# CHLRE_12g492700v5 (FAS1 domain-containing protein), Chlamydomonas reinhardtii

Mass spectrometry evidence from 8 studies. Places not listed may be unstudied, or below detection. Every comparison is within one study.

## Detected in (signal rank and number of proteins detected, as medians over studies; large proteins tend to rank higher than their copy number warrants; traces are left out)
- cultured cells | rank 2700 of 5300 (5 studies, 1500 to 4100)

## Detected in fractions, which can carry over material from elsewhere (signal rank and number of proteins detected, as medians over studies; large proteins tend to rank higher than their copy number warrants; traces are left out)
- cultured cells, extracellular vesicles | rank 29 of 1400 (1 study)
- thylakoids, BN-PAGE gel region | rank 160 of 820 (1 study)

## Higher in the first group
- very low CO2 (24 h) vs high CO2, in wild type — Chlamydomonas reinhardtii CC-4349 cells grown photoautotrophically — 1.6× (n=6)